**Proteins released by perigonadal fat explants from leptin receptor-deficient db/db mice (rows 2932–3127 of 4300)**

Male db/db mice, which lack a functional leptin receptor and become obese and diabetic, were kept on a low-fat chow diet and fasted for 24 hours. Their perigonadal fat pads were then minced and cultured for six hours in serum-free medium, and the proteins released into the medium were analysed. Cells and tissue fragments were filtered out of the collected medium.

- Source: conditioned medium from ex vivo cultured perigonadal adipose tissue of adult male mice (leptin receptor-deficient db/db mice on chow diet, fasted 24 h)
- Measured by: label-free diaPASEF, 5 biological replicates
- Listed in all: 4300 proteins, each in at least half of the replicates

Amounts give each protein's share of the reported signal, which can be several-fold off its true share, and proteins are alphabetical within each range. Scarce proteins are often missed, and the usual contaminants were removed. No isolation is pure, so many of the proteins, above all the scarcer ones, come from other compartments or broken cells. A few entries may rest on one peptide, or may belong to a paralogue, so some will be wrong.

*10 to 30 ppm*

| gene | name |
| --- | --- |
| Acbd5 | Acyl-CoA-binding domain-containing protein 5 |
| Acss3 | Acyl-CoA synthetase short-chain family member 3, mitochondrial |
| Adam10 | Disintegrin and metalloproteinase domain-containing protein 10 |
| Adap2 | Arf-GAP with dual PH domain-containing protein 2 |
| Aldh1a3 | Retinaldehyde dehydrogenase 3 |
| Aldh4a1 | Delta-1-pyrroline-5-carboxylate dehydrogenase, mitochondrial |
| Arfgef1 | Brefeldin A-inhibited guanine nucleotide-exchange protein 1 |
| Asph | Aspartyl/asparaginyl beta-hydroxylase |
| Atf1/Creb1/Crem | Cyclic AMP-dependent transcription factor ATF-1 |
| Atg4a | Cysteine protease ATG4A |
| Atpaf2 | ATP synthase mitochondrial F1 complex assembly factor 2 |
| Atxn3 | Ataxin-3 |
| Bloc1s1 | Biogenesis of lysosome-related organelles complex 1 subunit 1 |
| Bloc1s6 | Biogenesis of lysosome-related organelles complex 1 subunit 6 |
| Bmper | BMP-binding endothelial regulator protein |
| Bnip3 | BCL2/adenovirus E1B 19 kDa protein-interacting protein 3 |
| Boc | Brother of CDO |
| C2 | Complement C2 |
| Cbx5 | Chromobox protein homolog 5 |
| Ccdc50 | Coiled-coil domain-containing protein 50 |
| Ccl2 | C-C motif chemokine 2 |
| Cd34 | Hematopoietic progenitor cell antigen CD34 |
| Cdh1 | Cadherin-1 |
| Cdk4 | Cyclin-dependent kinase 4 |
| Cdkn1b | Cyclin-dependent kinase inhibitor 1B |
| Cep43 | Centrosomal protein 43 |
| Ces1e | Carboxylesterase 1E |
| Ciao2a | Cytosolic iron-sulfur assembly component 2A |
| Ciao2b | Cytosolic iron-sulfur assembly component 2B |
| Ckm | Creatine kinase M-type |
| Cnst | Consortin |
| Col5a1 | Collagen alpha-1(V) chain |
| Colgalt1 | Procollagen galactosyltransferase 1 |
| Cryzl1 | Quinone oxidoreductase-like protein 1 |
| Csnk1a1 | Casein kinase I isoform alpha |
| Ctnnbl1 | Beta-catenin-like protein 1 |
| Cwc15 | Spliceosome-associated protein CWC15 homolog |
| Dcaf8 | DDB1- and CUL4-associated factor 8 |
| Dcun1d3 | DCN1-like protein 3 |
| Ddx17 | Probable ATP-dependent RNA helicase DDX17 |
| Ddx27 | Probable ATP-dependent RNA helicase DDX27 |
| Dph3 | Diphthamide biosynthesis protein 3 |
| Efl1 | Elongation factor-like GTPase 1 |
| Eif4ebp1 | Eukaryotic translation initiation factor 4E-binding protein 1 |
| Elp3 | Elongator complex protein 3 |
| Eml4 | Echinoderm microtubule-associated protein-like 4 |
| Erap1 | Endoplasmic reticulum aminopeptidase 1 |
| Evi2b | Protein EVI2B |
| Fabp7 | Fatty acid-binding protein, brain |
| Fbxl20 | F-box/LRR-repeat protein 20 |
| Fbxo3 | F-box only protein 3 |
| Fcho2 | F-BAR domain only protein 2 |
| Fcsk | L-fucose kinase |
| Fgfr1 | Fibroblast growth factor receptor 1 |
| Fhip2a | FHF complex subunit HOOK interacting protein 2A |
| Fkbp10 | Peptidyl-prolyl cis-trans isomerase FKBP10 |
| Gab1 | GRB2-associated-binding protein 1 |
| Galk2 | N-acetylgalactosamine kinase |
| Gcc2 | GRIP and coiled-coil domain-containing protein 2 |
| Ggps1 | Geranylgeranyl pyrophosphate synthase |
| Gmds | GDP-mannose 4,6 dehydratase |
| Gmpr2 | GMP reductase 2 |
| Gng2 | Guanine nucleotide-binding protein G(I)/G(S)/G(O) subunit gamma-2 |
| Golga3 | Golgin subfamily A member 3 |
| Gsk3a | Glycogen synthase kinase-3 alpha |
| Gtf2a1 | Transcription initiation factor IIA subunit 1 |
| Gtf2f2 | General transcription factor IIF subunit 2 |
| Hdhd5 | Haloacid dehalogenase-like hydrolase domain-containing 5 |
| Hexim1 | Protein HEXIM1 |
| Hlcs | Biotin--protein ligase |
| Hnrnpa0 | Heterogeneous nuclear ribonucleoprotein A0 |
| Hnrnpll | Heterogeneous nuclear ribonucleoprotein L-like |
| Hscb | Iron-sulfur cluster co-chaperone protein HscB |
| Hspb6 | Heat shock protein beta-6 |
| Hycc2 | Hyccin 2 |
| Hyou1 | Hypoxia up-regulated protein 1 |
| Iba57 | Iron-sulfur cluster assembly factor IBA57, mitochondrial |
| Ifit2 | Interferon-induced protein with tetratricopeptide repeats 2 |
| Igf1 | Insulin-like growth factor 1 |
| Impact | Protein IMPACT |
| Inf2 | Inverted formin-2 |
| Itsn2 | Intersectin-2 |
| Kcmf1 | E3 ubiquitin-protein ligase KCMF1 |
| Lamtor4 | Ragulator complex protein LAMTOR4 |
| Lgsn | Lengsin |
| Limd1 | LIM domain-containing protein 1 |
| Mapkapk3 | MAP kinase-activated protein kinase 3 |
| Max | Protein max |
| Mbnl2 | Muscleblind-like protein 2 |
| Mcmbp | Mini-chromosome maintenance complex-binding protein |
| Mertk | Tyrosine-protein kinase Mer |
| Mff | Mitochondrial fission factor |
| Mia3 | Transport and Golgi organization protein 1 homolog |
| Mical3 | [F-actin]-monooxygenase MICAL3 |
| Mpst | 3-mercaptopyruvate sulfurtransferase |
| Mrfap1 | MORF4 family-associated protein 1 |
| Mrpl1 | Large ribosomal subunit protein uL1m |
| Mrps27 | Small ribosomal subunit protein mS27 |
| Mta2 | Metastasis-associated protein MTA2 |
| Mtmr6 | Phosphatidylinositol-3,5-bisphosphate 3-phosphatase MTMR6 |
| Mtr | Methionine synthase |
| Mtrex | Exosome RNA helicase MTR4 |
| Nat2 | Arylamine N-acetyltransferase 2 |
| Ncf1 | Neutrophil cytosol factor 1 |
| Ndufa7 | NADH dehydrogenase [ubiquinone] 1 alpha subcomplex subunit 7 |
| Ndufb10 | NADH dehydrogenase [ubiquinone] 1 beta subcomplex subunit 10 |
| Nectin4 | Nectin-4 |
| Nek7 | Serine/threonine-protein kinase Nek7 |
| Neo1 | Neogenin |
| Nrk | Nik-related protein kinase |
| Nt5c3b | 7-methylguanosine phosphate-specific 5'-nucleotidase |
| Nudt12 | NAD-capped RNA hydrolase NUDT12 |
| Nup37 | Nucleoporin Nup37 |
| Odr4 | Protein odr-4 homolog |
| Osbpl2 | Oxysterol-binding protein-related protein 2 |
| Pam16 | Mitochondrial import inner membrane translocase subunit TIM16 |
| Pawr | PRKC apoptosis WT1 regulator protein |
| Pdcd4 | Programmed cell death protein 4 |
| Pdgfra | Platelet-derived growth factor receptor alpha |
| Pik3r1 | Phosphatidylinositol 3-kinase regulatory subunit alpha |
| Pip4k2b | Phosphatidylinositol 5-phosphate 4-kinase type-2 beta |
| Pip4k2c | Phosphatidylinositol 5-phosphate 4-kinase type-2 gamma |
| Plxna1 | Plexin-A1 |
| Poldip2 | Polymerase delta-interacting protein 2 |
| Ppfia2/Ppfia3 | Liprin-alpha-2 |
| Ppp6r1 | Serine/threonine-protein phosphatase 6 regulatory subunit 1 |
| Prkaa1 | 5'-AMP-activated protein kinase catalytic subunit alpha-1 |
| Prpf3 | U4/U6 small nuclear ribonucleoprotein Prp3 |
| Psmb10 | Proteasome subunit beta type-10 |
| Psme4 | Proteasome activator complex subunit 4 |
| Ptpra | Receptor-type tyrosine-protein phosphatase alpha |
| Ptrh2 | Peptidyl-tRNA hydrolase 2, mitochondrial |
| Rab10 | Ras-related protein Rab-10 |
| Rab24 | Ras-related protein Rab-24 |
| Rab3gap1 | Rab3 GTPase-activating protein catalytic subunit |
| Rab9a | Ras-related protein Rab-9A |
| Rela | Transcription factor p65 |
| Reps2 | RalBP1-associated Eps domain-containing protein 2 |
| Retreg2 | Reticulophagy regulator 2 |
| Rnf7 | RING-box protein 2 |
| Rps8 | Small ribosomal subunit protein eS8 |
| Saa4 | Serum amyloid A-4 protein |
| Saal1 | Protein SAAL1 |
| Scyl1 | N-terminal kinase-like protein |
| Sdf4 | 45 kDa calcium-binding protein |
| Sec23ip | SEC23-interacting protein |
| Selenom | Selenoprotein M |
| Sephs2 | Selenide, water dikinase 2 |
| Septin6 | Septin-6 |
| Sf3a2 | Splicing factor 3A subunit 2 |
| Sf3b4 | Splicing factor 3B subunit 4 |
| Sf3b5 | Splicing factor 3B subunit 5 |
| Siae | Sialate O-acetylesterase |
| Sipa1 | Signal-induced proliferation-associated protein 1 |
| Smarca2 | SWI/SNF-related matrix-associated actin-dependent regulator of chromatin subfamily A member 2 |
| Smndc1 | Survival of motor neuron-related-splicing factor 30 |
| Smu1 | WD40 repeat-containing protein SMU1 |
| Snrpd1 | Small nuclear ribonucleoprotein Sm D1 |
| Sort1 | Sortilin |
| Spryd7 | SPRY domain-containing protein 7 |
| Srp19 | Signal recognition particle 19 kDa protein |
| Srpra | Signal recognition particle receptor subunit alpha |
| Srxn1 | Sulfiredoxin-1 |
| Stard7 | StAR-related lipid transfer protein 7, mitochondrial |
| Stk38 | Serine/threonine-protein kinase 38 |
| Stk39 | STE20/SPS1-related proline-alanine-rich protein kinase |
| Stx16 | Syntaxin-16 |
| Stx5 | Syntaxin-5 |
| Sumf2 | Inactive C-alpha-formylglycine-generating enzyme 2 |
| Synj2bp | Synaptojanin-2-binding protein |
| Tacc2 | Transforming acidic coiled-coil-containing protein 2 |
| Tbc1d20 | TBC1 domain family member 20 |
| Tcof1 | Treacle protein |
| Tial1 | Nucleolysin TIAR |
| Tmem132a | Transmembrane protein 132A |
| Tmem205 | Transmembrane protein 205 |
| Tom1l1 | TOM1-like protein 1 |
| Trappc1 | Trafficking protein particle complex subunit 1 |
| Trappc5 | Trafficking protein particle complex subunit 5 |
| Trim67 | Tripartite motif-containing protein 67 |
| Ttc19 | Tetratricopeptide repeat protein 19, mitochondrial |
| Ttc33 | Tetratricopeptide repeat protein 33 |
| Tufm | Elongation factor Tu, mitochondrial |
| Txlna | Alpha-taxilin |
| Uba6 | Ubiquitin-like modifier-activating enzyme 6 |
| Ube2s | Ubiquitin-conjugating enzyme E2 S |
| Ubtd2 | Ubiquitin domain-containing protein 2 |
| Unc45a | Protein unc-45 homolog A |
| Uri1 | Unconventional prefoldin RPB5 interactor |
| Usp24 | Ubiquitin carboxyl-terminal hydrolase 24 |
| Usp39 | Ubiquitin carboxyl-terminal hydrolase 39 |
| Vps53 | Vacuolar protein sorting-associated protein 53 homolog |
| Wdr82 | WD repeat-containing protein 82 |
| Wnk1 | Serine/threonine-protein kinase WNK1 |
| Zc3h4 | Zinc finger CCCH domain-containing protein 4 |
| Znf207 | BUB3-interacting and GLEBS motif-containing protein ZNF207 |